== Adap2 Arf-GAP with dual PH domain-containing protein 2 in Rattus norvegicus ==

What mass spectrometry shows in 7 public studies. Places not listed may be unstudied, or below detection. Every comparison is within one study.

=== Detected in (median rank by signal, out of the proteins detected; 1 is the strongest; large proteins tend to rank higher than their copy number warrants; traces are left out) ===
- cerebral cortex; rank 1200 of 3900 (1 study)
- kidney; rank 2600 of 7600 (2 studies, 1800 to 3500)
- kidney tubules; rank 2400 of 5900 (1 study)
- liver; rank 2500 of 4600 (3 studies, 1700 to 2500)
- glomerulus; rank 4000 of 6200 (1 study)

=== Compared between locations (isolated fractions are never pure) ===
- Rattus norvegicus; tubules vs glomeruli, after ex vivo perifusion: 3.9-fold higher (n=3)
- Rattus norvegicus; liver vs brain: 11-fold lower (n=8, technical repeats)